# Mouse epididymal white fat under pentobarbital anesthesia compared with cervical dislocation

Epididymal fat was removed from fasted male C57BL/6J mice under pentobarbital anesthesia and compared with fat from mice killed by cervical dislocation. Pentobarbital is a barbiturate that enhances GABA-A receptor signalling and depresses the nervous system. Tissue taken under anesthesia keeps its blood supply until removal. Metabolites were measured by HILIC LC-MS in negative mode.

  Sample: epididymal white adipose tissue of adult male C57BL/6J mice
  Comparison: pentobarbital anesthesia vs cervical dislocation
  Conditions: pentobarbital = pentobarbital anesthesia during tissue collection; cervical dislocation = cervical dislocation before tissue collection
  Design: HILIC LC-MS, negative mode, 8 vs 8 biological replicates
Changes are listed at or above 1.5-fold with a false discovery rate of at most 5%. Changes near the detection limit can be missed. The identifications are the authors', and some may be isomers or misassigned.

Of 64 compounds tested, 3 were higher and 7 lower in “pentobarbital” than in “cervical dislocation”.

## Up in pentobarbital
  Phosphocreatine; 2-fold, 7/8 agree, q=0.02
  Acetoacetic acid; 1.8-fold, 7/8 agree, q=0.04
  myo-Inositol; 1.6-fold, 8/8 agree, q=0.0009

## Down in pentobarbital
  Uracil; 2.8-fold, 8/8 agree, q=0.001
  Oleic acid; 2.4-fold, 8/8 agree, q=0.0009
  Succinic acid; 2.2-fold, 8/8 agree, q=0.001
  Palmitic acid; 2-fold, 8/8 agree, q=0.002
  Uridine; 1.7-fold, 7/8 agree, q=0.01
  Xanthine; 1.7-fold, 8/8 agree, q=0.04
  Stearic acid; 1.6-fold, 7/8 agree, q=0.01

Phosphocreatine and acetoacetate are higher under pentobarbital, while succinate, uracil, uridine and xanthine are lower, a pattern consistent with less post-mortem ischemia. Oleic, palmitic and stearic acids are also lower, suggesting less release of fatty acids from stored triglyceride.